Title: Thymidine monophosphate

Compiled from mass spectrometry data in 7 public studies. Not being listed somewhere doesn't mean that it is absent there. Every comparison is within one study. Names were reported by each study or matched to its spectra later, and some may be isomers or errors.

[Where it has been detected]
MDA-MB-468 cells (Homo sapiens) [1 study]
blood plasma (Mus musculus) [1 study]
CD8 T cells (Mus musculus) [1 study]
induced pluripotent stem cells (Mus musculus) [1 study]
embryonic stem cells (Mus musculus) [1 study]
liver (Mus musculus) [1 study]
extraocular muscle (Mus musculus) [1 study]
INS-1 832/13 cells (Rattus norvegicus) [1 study]